Title: LOC541810, Coatomer subunit delta, Zea mays

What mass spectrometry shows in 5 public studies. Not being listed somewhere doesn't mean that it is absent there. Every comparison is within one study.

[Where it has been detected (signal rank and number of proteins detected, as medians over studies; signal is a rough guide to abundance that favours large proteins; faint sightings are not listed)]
  root | no. 490 of 1600 (4 studies, 430 to 960)
  leaf | no. 620 of 1500 (1 study)

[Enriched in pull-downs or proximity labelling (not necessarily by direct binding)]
  streptavidin pull-downs from shoot apices of maize plants treated with biotin vs streptavidin pull-downs from shoot apices of maize non-transgenic plants treated with biotin | FEA3-TurboID pull-down vs non-transgenic pull-down | 2.1-fold (n=3)